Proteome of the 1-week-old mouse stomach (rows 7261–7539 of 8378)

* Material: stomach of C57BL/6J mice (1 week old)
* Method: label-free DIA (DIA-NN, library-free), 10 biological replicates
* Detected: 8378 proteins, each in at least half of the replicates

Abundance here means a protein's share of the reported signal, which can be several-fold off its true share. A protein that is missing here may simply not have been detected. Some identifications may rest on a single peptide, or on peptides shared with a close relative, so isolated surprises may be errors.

| symbol | protein | abundance (ppm) | seen in |
| --- | --- | --- | --- |
| Naaladl2 | N-acetylated alpha-linked acidic dipeptidase-like 2 | 3.1 | 10/10 |
| Slc39a14 | Metal cation symporter ZIP14 | 3.1 | 7/10 |
| Ttc19 | Tetratricopeptide repeat protein 19, mitochondrial | 3.1 | 7/10 |
| Ttc28 | Tetratricopeptide repeat protein 28 | 3.1 | 10/10 |
| Dtnbp1 | Dysbindin | 3.1 | 10/10 |
| Urb2 | URB2 ribosome biogenesis 2 homolog (S. cerevisiae) | 3.1 | 9/10 |
| Rgl3 | Ral guanine nucleotide dissociation stimulator-like 3 | 3.1 | 10/10 |
| Pacc1 | Proton-activated chloride channel | 3.1 | 10/10 |
| Chuk | Inhibitor of nuclear factor kappa-B kinase subunit alpha | 3.1 | 10/10 |
| Caap1 | Caspase activity and apoptosis inhibitor 1 | 3.1 | 10/10 |
| Spen | Msx2-interacting protein | 3.1 | 10/10 |
| Ngdn | Neuroguidin | 3.1 | 10/10 |
| Stard7 | StAR-related lipid transfer protein 7, mitochondrial | 3.1 | 5/10 |
| Eral1 | GTPase Era, mitochondrial | 3.1 | 7/10 |
| Entpd3 | Ectonucleoside triphosphate diphosphohydrolase 3 | 3.1 | 9/10 |
| Klhdc4 | Kelch domain-containing protein 4 | 3.1 | 9/10 |
| Trub1 | Pseudouridylate synthase TRUB1 | 3.1 | 10/10 |
| Hacl1 | 2-hydroxyacyl-CoA lyase 1 | 3.1 | 9/10 |
| Dmxl2 | DmX-like protein 2 | 3.1 | 9/10 |
| Tbc1d22b | TBC1 domain family, member 22B | 3.1 | 9/10 |
| Gas2l1 | GAS2-like protein 1 | 3.1 | 8/10 |
| Chtf18 | Chromosome transmission fidelity protein 18 homolog | 3.1 | 7/10 |
| Cdr2l | Cerebellar degeneration-related protein 2-like | 3.1 | 10/10 |
| DSCC1 | Sister chromatid cohesion protein DCC1 | 3.1 | 9/10 |
| Ythdf2 | YTH domain-containing family protein 2 | 3.1 | 10/10 |
| Paqr4 | Progestin and adipoQ receptor family member 4 | 3.1 | 10/10 |
| Prag1 | Inactive tyrosine-protein kinase PRAG1 | 3.1 | 10/10 |
| Ranbp6 | Ran-binding protein 6 | 3.1 | 10/10 |
| Q91WE4 | UPF0729 protein C18orf32 homolog | 3.1 | 5/10 |
| Camsap1 | Calmodulin-regulated spectrin-associated protein 1 | 3.1 | 9/10 |
| Aktip | AKT-interacting protein | 3 | 10/10 |
| Dgcr8 | Microprocessor complex subunit DGCR8 | 3 | 10/10 |
| Slx9 | Ribosome biogenesis protein SLX9 homolog | 3 | 10/10 |
| Tmed6 | Transmembrane emp24 domain-containing protein 6 | 3 | 6/10 |
| Ccdc80 | Coiled-coil domain-containing protein 80 | 3 | 10/10 |
| Svip | Small VCP/p97-interacting protein | 3 | 10/10 |
| Mkln1 | Muskelin | 3 | 10/10 |
| Zcchc9 | Zinc finger CCHC domain-containing protein 9 | 3 | 5/10 |
| Chaf1b | Chromatin assembly factor 1 subunit B | 3 | 10/10 |
| Acvr1 | Activin receptor type-1 | 3 | 7/10 |
| Dhrsx | Polyprenol dehydrogenase | 3 | 10/10 |
| Ankrd49 | Ankyrin repeat domain-containing protein 49 | 3 | 9/10 |
| Ppfia3 | Liprin-alpha-3 | 3 | 10/10 |
| Fam83f | Protein FAM83F | 3 | 7/10 |
| Nup42 | Nucleoporin NUP42 | 3 | 10/10 |
| Fbxw9 | F-box and WD-40 domain protein 9 | 3 | 10/10 |
| Dxo | Decapping and exoribonuclease protein | 3 | 10/10 |
| Smoc2 | SPARC-related modular calcium-binding protein 2 | 3 | 10/10 |
| Trpv2 | Transient receptor potential cation channel subfamily V member 2 | 3 | 10/10 |
| Brd8 | Bromodomain-containing protein 8 | 3 | 10/10 |
| Cars2 | Probable cysteine--tRNA ligase, mitochondrial | 3 | 7/10 |
| Ptpre | Receptor-type tyrosine-protein phosphatase epsilon | 3 | 10/10 |
| Cenpe | Centromere-associated protein E | 3 | 10/10 |
| Ccnd3 | G1/S-specific cyclin-D3 | 3 | 7/10 |
| Rin3 | Ras and Rab interactor 3 | 3 | 10/10 |
| Cacna1c | Voltage-dependent L-type calcium channel subunit alpha-1C | 3 | 8/10 |
| Rgs12 | Regulator of G-protein signaling 12 | 3 | 10/10 |
| Fry | Protein furry homolog | 3 | 10/10 |
| Parp2 | Poly [ADP-ribose] polymerase 2 | 3 | 10/10 |
| Mfsd6 | Major facilitator superfamily domain-containing protein 6 | 3 | 10/10 |
| Tsen2 | tRNA-splicing endonuclease subunit Sen2 | 3 | 9/10 |
| Ctnna3 | Catenin alpha-3 | 3 | 6/10 |
| Lix1l | LIX1-like protein | 3 | 10/10 |
| Smg7 | Nonsense-mediated mRNA decay factor SMG7 | 3 | 8/10 |
| Pex7 | Peroxisomal targeting signal 2 receptor | 3 | 7/10 |
| Spout1 | 28S rRNA (uridine-N(3))-methyltransferase | 3 | 8/10 |
| Fam20c | Extracellular serine/threonine protein kinase FAM20C | 3 | 5/10 |
| R3hdm1 | R3H domain-containing 1 | 3 | 10/10 |
| Plcxd3 | PI-PLC X domain-containing protein 3 | 3 | 10/10 |
| Foxo1 | Forkhead box protein O1 | 3 | 9/10 |
| Tmem40 | Transmembrane protein 40 | 3 | 9/10 |
| Pcf11 | Pre-mRNA cleavage complex 2 protein Pcf11 | 3 | 10/10 |
| Fchsd1 | F-BAR and double SH3 domains protein 1 | 3 | 8/10 |
| Zfp512b | Zinc finger protein 512B | 2.9 | 10/10 |
| Cox4i2 | Cytochrome c oxidase subunit 4 isoform 2, mitochondrial | 2.9 | 10/10 |
| Atg2b | Autophagy-related protein 2 homolog B | 2.9 | 9/10 |
| Actr8 | Actin-related protein 8 | 2.9 | 10/10 |
| Leng8 | Leukocyte receptor cluster member 8 homolog | 2.9 | 10/10 |
| Chka | Choline kinase alpha | 2.9 | 7/10 |
| Tlk2 | Serine/threonine-protein kinase tousled-like 2 | 2.9 | 10/10 |
| Tnk2 | Activated CDC42 kinase 1 | 2.9 | 10/10 |
| Wdr59 | GATOR2 complex protein WDR59 | 2.9 | 9/10 |
| Rragd | Ras-related GTP-binding protein D | 2.9 | 9/10 |
| Nkx1-2 | NK1 transcription factor-related protein 2 | 2.9 | 10/10 |
| Ddx31 | ATP-dependent DNA helicase DDX31 | 2.9 | 9/10 |
| Rasa2 | Ras GTPase-activating protein 2 | 2.9 | 10/10 |
| Tcf25 | Ribosome quality control complex subunit TCF25 | 2.9 | 10/10 |
| Phlda1 | Pleckstrin homology-like domain family A member 1 | 2.9 | 10/10 |
| Tstd1 | Thiosulfate sulfurtransferase (rhodanese)-like domain-containing 1 | 2.9 | 8/10 |
| Kif5c | Kinesin heavy chain isoform 5C | 2.9 | 9/10 |
| Aadacl2 | Arylacetamide deacetylase-like 2 | 2.9 | 10/10 |
| Timmdc1 | Complex I assembly factor TIMMDC1, mitochondrial | 2.9 | 8/10 |
| Kat5 | Histone acetyltransferase KAT5 | 2.9 | 8/10 |
| Tmem39b | Transmembrane protein 39B | 2.9 | 8/10 |
| Ercc3 | General transcription and DNA repair factor IIH helicase/translocase subunit XPB | 2.9 | 10/10 |
| Tank | TRAF family member-associated NF-kappa-B activator | 2.9 | 7/10 |
| Zwilch | Protein zwilch homolog | 2.9 | 10/10 |
| Snx15 | Sorting nexin-15 | 2.9 | 8/10 |
| Ramp2 | Receptor activity-modifying protein 2 | 2.9 | 6/10 |
| Rtl8b | CAAX box 1 homolog A (Human) | 2.9 | 5/10 |
| Osbpl6 | Oxysterol-binding protein-related protein 6 | 2.9 | 7/10 |
| Ctu1 | Cytoplasmic tRNA 2-thiolation protein 1 | 2.9 | 9/10 |
| Ift74 | Intraflagellar transport protein 74 homolog | 2.9 | 10/10 |
| Maz | Myc-associated zinc finger protein | 2.9 | 10/10 |
| Abhd2 | Monoacylglycerol lipase ABHD2 | 2.9 | 10/10 |
| Nol8 | Nucleolar protein 8 | 2.9 | 10/10 |
| Slc7a7 | Y+L amino acid transporter 1 | 2.9 | 6/10 |
| Hapln1 | Hyaluronan and proteoglycan link protein 1 | 2.9 | 7/10 |
| Peg3 | Paternally-expressed gene 3 protein | 2.9 | 10/10 |
| Was | Actin nucleation-promoting factor WAS | 2.9 | 9/10 |
| Hhla1 | HERV-H LTR-associating protein 1 homolog | 2.9 | 7/10 |
| Vangl2 | Vang-like protein 2 | 2.9 | 10/10 |
| Mapda | N6-Methyl-AMP deaminase | 2.9 | 10/10 |
| Elf1 | ETS-related transcription factor Elf-1 | 2.9 | 10/10 |
| F10 | Coagulation factor X | 2.9 | 6/10 |
| Taf5l | TAF5-like RNA polymerase II p300/CBP-associated factor-associated factor 65 kDa subunit 5L | 2.9 | 8/10 |
| Brms1l | Breast cancer metastasis-suppressor 1-like protein | 2.8 | 10/10 |
| Sftpd | Pulmonary surfactant-associated protein D | 2.8 | 9/10 |
| Nos3 | Nitric oxide synthase 3 | 2.8 | 8/10 |
| Mgl2 | Macrophage galactose N-acetyl-galactosamine specific lectin 2 isoform i | 2.8 | 5/10 |
| Dennd11 | DENN domain-containing protein 11 | 2.8 | 10/10 |
| Kdm4a | Lysine-specific demethylase 4A | 2.8 | 10/10 |
| Fsd1 | Fibronectin type III and SPRY domain-containing protein 1 | 2.8 | 7/10 |
| Timeless | Protein timeless homolog | 2.8 | 9/10 |
| Stard13 | StAR-related lipid transfer protein 13 | 2.8 | 7/10 |
| Hmg20b | SWI/SNF-related matrix-associated actin-dependent regulator of chromatin subfamily E member 1-related | 2.8 | 8/10 |
| Sde2 | Splicing regulator SDE2 | 2.8 | 7/10 |
| Cbx4 | E3 SUMO-protein ligase CBX4 | 2.8 | 8/10 |
| Ttc7b | Tetratricopeptide repeat protein 7B | 2.8 | 10/10 |
| Znf24 | Zinc finger protein 24 | 2.8 | 9/10 |
| Ahsa2 | Activator of 90 kDa heat shock protein ATPase homolog 2 | 2.8 | 5/10 |
| Mapkap1 | Target of rapamycin complex 2 subunit MAPKAP1 | 2.8 | 10/10 |
| Sdhaf1 | Succinate dehydrogenase assembly factor 1, mitochondrial | 2.8 | 8/10 |
| Dpcd | Protein DPCD | 2.8 | 10/10 |
| Ccn2 | CCN family member 2 | 2.8 | 8/10 |
| Tfb1m | Dimethyladenosine transferase 1, mitochondrial | 2.8 | 9/10 |
| Ankrd35 | Ankyrin repeat domain 35 | 2.8 | 9/10 |
| Ufsp1 | Ufm1-specific protease 1 | 2.8 | 8/10 |
| Nab2 | NGFI-A-binding protein 2 | 2.8 | 10/10 |
| Sft2d1 | Vesicle transport protein SFT2A | 2.8 | 10/10 |
| Gata4 | Transcription factor GATA-4 | 2.8 | 10/10 |
| Natd1 | Protein NATD1 | 2.8 | 5/10 |
| Txlng | Gamma-taxilin | 2.8 | 10/10 |
| Ap4m1 | AP-4 complex subunit mu-1 | 2.8 | 9/10 |
| Fam47e | Family with sequence similarity 47, member E | 2.8 | 8/10 |
| Fbxl18 | F-box and leucine-rich repeat protein 18 | 2.8 | 7/10 |
| Abhd17b | Alpha/beta hydrolase domain-containing protein 17B | 2.8 | 9/10 |
| Wdr73 | Integrator complex assembly factor WDR73 | 2.8 | 7/10 |
| Fastkd2 | FAST kinase domain-containing protein 2, mitochondrial | 2.8 | 9/10 |
| Pias4 | E3 SUMO-protein ligase PIAS4 | 2.8 | 10/10 |
| Itpk1 | Inositol-tetrakisphosphate 1-kinase | 2.8 | 10/10 |
| Igkv5-48 | Immunoglobulin kappa variable 5-48 | 2.8 | 7/10 |
| D630039A03Rik | RIKEN cDNA D630039A03 gene | 2.8 | 7/10 |
| Med11 | Mediator of RNA polymerase II transcription subunit 11 | 2.8 | 9/10 |
| Zhx3 | Zinc fingers and homeoboxes protein 3 | 2.8 | 8/10 |
| Erg | Transcriptional regulator ERG | 2.8 | 8/10 |
| Pabir1 | P2R1A-PPP2R2A-interacting phosphatase regulator 1 | 2.8 | 6/10 |
| Smc5 | Structural maintenance of chromosomes protein 5 | 2.8 | 10/10 |
| Bpifb9a | Vomeromodulin | 2.8 | 8/10 |
| Phospho2 | Pyridoxal phosphate phosphatase PHOSPHO2 | 2.8 | 10/10 |
| Th | Tyrosine 3-monooxygenase | 2.8 | 8/10 |
| Tprn | Taperin | 2.8 | 10/10 |
| Ak6 | Adenylate kinase isoenzyme 6 | 2.8 | 10/10 |
| Iglon5 | IgLON family member 5 | 2.8 | 6/10 |
| Cep131 | Centrosomal protein of 131 kDa | 2.8 | 10/10 |
| Smcr8 | Guanine nucleotide exchange protein SMCR8 | 2.8 | 9/10 |
| Ube2s | Ubiquitin-conjugating enzyme E2 S | 2.8 | 10/10 |
| Armt1 | Damage-control phosphatase ARMT1 | 2.8 | 8/10 |
| Lin54 | Protein lin-54 homolog | 2.8 | 9/10 |
| Taf10 | Transcription initiation factor TFIID subunit 10 | 2.8 | 10/10 |
| Lrrc8e | Volume-regulated anion channel subunit LRRC8E | 2.7 | 10/10 |
| Tm7sf2 | Delta(14)-sterol reductase TM7SF2 | 2.7 | 6/10 |
| Dkk3 | Dickkopf-related protein 3 | 2.7 | 9/10 |
| Htra1 | Serine protease HTRA1 | 2.7 | 10/10 |
| Nubp1 | Cytosolic Fe-S cluster assembly factor NUBP1 | 2.7 | 9/10 |
| Taf12 | Transcription initiation factor TFIID subunit 12 | 2.7 | 7/10 |
| Pgap4 | GPI-N-acetylgalactosamine transferase PGAP4 | 2.7 | 10/10 |
| Ccpg1 | Cell cycle progression protein 1 | 2.7 | 7/10 |
| Pmm1 | Phosphomannomutase 1 | 2.7 | 9/10 |
| Dcun1d3 | DCN1-like protein 3 | 2.7 | 9/10 |
| Parvb | Beta-parvin | 2.7 | 7/10 |
| Oma1 | Metalloendopeptidase OMA1, mitochondrial | 2.7 | 6/10 |
| Sdr16c6 | Short-chain dehydrogenase/reductase family 16C member 6 | 2.7 | 8/10 |
| Fer1l4 | Fer-1-like protein 4 | 2.7 | 7/10 |
| Rffl | E3 ubiquitin-protein ligase rififylin | 2.7 | 9/10 |
| Vps13d | Vacuolar protein sorting 13D | 2.7 | 10/10 |
| Exd2 | Exonuclease 3'-5' domain-containing protein 2 | 2.7 | 10/10 |
| Bicral | BRD4-interacting chromatin-remodeling complex-associated protein-like | 2.7 | 7/10 |
| Slc4a10 | Sodium-driven chloride bicarbonate exchanger | 2.7 | 7/10 |
| Yod1 | Ubiquitin thioesterase OTU1 | 2.7 | 10/10 |
| Ap4e1 | AP-4 complex subunit epsilon-1 | 2.7 | 9/10 |
| Snx8 | Sorting nexin-8 | 2.7 | 10/10 |
| Ino80c | INO80 complex subunit C | 2.7 | 10/10 |
| Gja4 | Gap junction alpha-4 protein | 2.7 | 5/10 |
| Pmf1 | Polyamine-modulated factor 1 | 2.7 | 10/10 |
| Gfod1 | Glucose-fructose oxidoreductase domain-containing protein 1 | 2.7 | 6/10 |
| Tcp11l1 | T-complex protein 11-like protein 1 | 2.7 | 8/10 |
| Rmdn2 | Regulator of microtubule dynamics protein 2 | 2.7 | 10/10 |
| Cdk18 | Cyclin-dependent kinase 18 | 2.7 | 8/10 |
| Ep400 | E1A-binding protein p400 | 2.7 | 10/10 |
| Ago3 | Protein argonaute-3 | 2.7 | 8/10 |
| Ccdc86 | Coiled-coil domain-containing protein 86 | 2.7 | 10/10 |
| Adprm | Manganese-dependent ADP-ribose/CDP-alcohol diphosphatase | 2.7 | 6/10 |
| Fbxw11 | F-box/WD repeat-containing protein 11 | 2.7 | 6/10 |
| Dennd2d | DENN domain-containing protein 2D | 2.7 | 7/10 |
| Esrra | Steroid hormone receptor ERR1 | 2.7 | 10/10 |
| Q8K207 | Uncharacterized protein C1orf21 homolog | 2.7 | 10/10 |
| Mmtag2 | Multiple myeloma tumor-associated protein 2 homolog | 2.7 | 9/10 |
| B4gat1 | Beta-1,4-glucuronyltransferase 1 | 2.7 | 10/10 |
| Q9D9H8 | Mitochondrial protein C2orf69 homolog | 2.7 | 9/10 |
| Snx14 | Sorting nexin-14 | 2.7 | 10/10 |
| Kif20a | Kinesin-like protein KIF20A | 2.7 | 8/10 |
| Tpcn1 | Two pore calcium channel protein 1 | 2.7 | 10/10 |
| Unc13a | Protein unc-13 homolog A | 2.7 | 7/10 |
| Ep300 | Histone acetyltransferase p300 | 2.7 | 10/10 |
| Lrg1 | Leucine-rich HEV glycoprotein | 2.7 | 8/10 |
| Trmu | Mitochondrial tRNA-specific 2-thiouridylase 1 | 2.7 | 10/10 |
| Steap4 | Metalloreductase STEAP4 | 2.6 | 5/10 |
| Alg3 | Dol-P-Man:Man(5)GlcNAc(2)-PP-Dol alpha-1,3-mannosyltransferase | 2.6 | 6/10 |
| Sp100 | Nuclear autoantigen Sp-100 | 2.6 | 7/10 |
| Zfp36l1 | mRNA decay activator protein ZFP36L1 | 2.6 | 7/10 |
| Snrk | SNF-related serine/threonine-protein kinase | 2.6 | 10/10 |
| Aurkb | Aurora kinase B | 2.6 | 7/10 |
| Gemin8 | Gem-associated protein 8 | 2.6 | 8/10 |
| Klk6 | Kallikrein-related-peptidase 6 | 2.6 | 7/10 |
| Ppp1r1a | Protein phosphatase 1 regulatory subunit 1A | 2.6 | 9/10 |
| Dagla | Diacylglycerol lipase-alpha | 2.6 | 8/10 |
| Pik3cb | Phosphatidylinositol 4,5-bisphosphate 3-kinase catalytic subunit beta isoform | 2.6 | 10/10 |
| Spc25 | Kinetochore protein Spc25 | 2.6 | 6/10 |
| Apbb1ip | Amyloid beta A4 precursor protein-binding family B member 1-interacting protein | 2.6 | 10/10 |
| Ncoa7 | Nuclear receptor coactivator 7 | 2.6 | 10/10 |
| Fam118a | Protein FAM118A | 2.6 | 10/10 |
| Pex1 | Peroxisomal ATPase PEX1 | 2.6 | 10/10 |
| Zfp82 | Zinc finger protein 82 | 2.6 | 5/10 |
| Tyw5 | tRNA wybutosine-synthesizing protein 5 | 2.6 | 7/10 |
| Abcd4 | Lysosomal cobalamin transporter ABCD4 | 2.6 | 8/10 |
| Ric1 | Guanine nucleotide exchange factor subunit RIC1 | 2.6 | 10/10 |
| Tmcc1 | Transmembrane and coiled-coil domains protein 1 | 2.6 | 7/10 |
| Sirt1 | NAD-dependent protein deacetylase sirtuin-1 | 2.6 | 10/10 |
| Mettl14 | N(6)-adenosine-methyltransferase non-catalytic subunit METTL14 | 2.6 | 7/10 |
| Asxl2 | Putative Polycomb group protein ASXL2 | 2.6 | 8/10 |
| Rcor3 | REST corepressor 3 | 2.6 | 10/10 |
| Cpm | Carboxypeptidase M | 2.6 | 7/10 |
| Crbn | Protein cereblon | 2.6 | 9/10 |
| Cyp4v2 | Cytochrome P450 4V2 | 2.6 | 7/10 |
| Usp6nl | USP6 N-terminal-like protein | 2.6 | 9/10 |
| Slc35e1 | Solute carrier family 35 member E1 | 2.6 | 10/10 |
| Srgap3 | SLIT-ROBO Rho GTPase-activating protein 3 | 2.6 | 9/10 |
| C1qtnf6 | Complement C1q tumor necrosis factor-related protein 6 | 2.6 | 9/10 |
| Atp6v1c2 | V-type proton ATPase subunit C 2 | 2.6 | 9/10 |
| Cacnb2 | Voltage-dependent L-type calcium channel subunit beta-2 | 2.6 | 7/10 |
| Ddx24 | ATP-dependent RNA helicase DDX24 | 2.6 | 10/10 |
| Med20 | Mediator of RNA polymerase II transcription subunit 20 | 2.6 | 9/10 |
| Cyp1b1 | Cytochrome P450 1B1 | 2.5 | 5/10 |
| Rgl1 | Ral guanine nucleotide dissociation stimulator-like 1 | 2.5 | 6/10 |
| Enpp2 | Autotaxin | 2.5 | 9/10 |
| Rhof | Rho-related GTP-binding protein RhoF | 2.5 | 9/10 |
| Npr3 | Atrial natriuretic peptide receptor 3 | 2.5 | 10/10 |
| Pm20d1 | N-fatty-acyl-amino acid synthase/hydrolase PM20D1 | 2.5 | 10/10 |
| Mtmr7 | Phosphatidylinositol-3-phosphate phosphatase MTMR7 | 2.5 | 9/10 |
| Phc3 | Polyhomeotic-like protein 3 | 2.5 | 5/10 |
| Nusap1 | Nucleolar and spindle-associated protein 1 | 2.5 | 7/10 |
| Rb1cc1 | RB1-inducible coiled-coil protein 1 | 2.5 | 10/10 |
| Lsm5 | U6 snRNA-associated Sm-like protein LSm5 | 2.5 | 9/10 |
| Bloc1s5 | Biogenesis of lysosome-related organelles complex 1 subunit 5 | 2.5 | 10/10 |
| Inip | SOSS complex subunit C | 2.5 | 10/10 |
| Med8 | Mediator of RNA polymerase II transcription subunit 8 | 2.5 | 8/10 |
| Ddx51 | ATP-dependent RNA helicase DDX51 | 2.5 | 9/10 |
| Tut1 | Speckle targeted PIP5K1A-regulated poly(A) polymerase | 2.5 | 9/10 |
| Cmip | C-Maf-inducing protein | 2.5 | 8/10 |
| Nhsl1 | NHS-like protein 1 | 2.5 | 8/10 |
| Rassf7 | Ras association domain-containing protein 7 | 2.5 | 8/10 |
| Rif1 | Telomere-associated protein RIF1 | 2.5 | 10/10 |
| Pramel5 | PRAME-like 5 | 2.5 | 5/10 |
| Pglyrp2 | N-acetylmuramoyl-L-alanine amidase | 2.5 | 10/10 |
| Foxp4 | Forkhead box protein P4 | 2.5 | 7/10 |
| Grpel2 | GrpE protein homolog 2, mitochondrial | 2.5 | 10/10 |
| Zbtb7b | Zinc finger and BTB domain-containing protein 7B | 2.5 | 9/10 |
| Atraid | All-trans retinoic acid-induced differentiation factor | 2.5 | 5/10 |